Title: Mus musculus Lypd3 – Ly6/PLAUR domain-containing protein 3 [Q91YK8]

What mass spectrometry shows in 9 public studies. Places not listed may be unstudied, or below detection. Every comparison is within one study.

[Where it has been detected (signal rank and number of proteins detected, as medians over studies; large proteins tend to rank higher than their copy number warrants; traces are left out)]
- saliva: no. 520 of 2700 (1 study)
- paw skin: no. 1400 of 6900 (2 studies, 910 to 1900)
- stomach: no. 2000 of 8000 (2 studies, 1800 to 2100)
- forepaw: no. 2300 of 3500 (1 study)

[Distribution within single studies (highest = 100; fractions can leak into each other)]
- paw skin 100

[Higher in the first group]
- day 15 vs day 13 [amniotic fluid of mouse fetuses]: 8.9× (n=3)
- day 17 vs day 11 [amniotic fluid of mouse fetuses]: quantified only in day 17 (n=3)
- Foxn1 overexpression vs GFP control, both in normoxia [cultured mouse keratinocytes co-cultured with dermal fibroblasts]: 2×
- Foxn1 overexpression vs GFP control, both in hypoxia [cultured mouse keratinocytes co-cultured with dermal fibroblasts]: 1.9×
- imiquimod with vehicle gel vs vehicle gel only [back skin of adult mice]: 2.4× (n=6)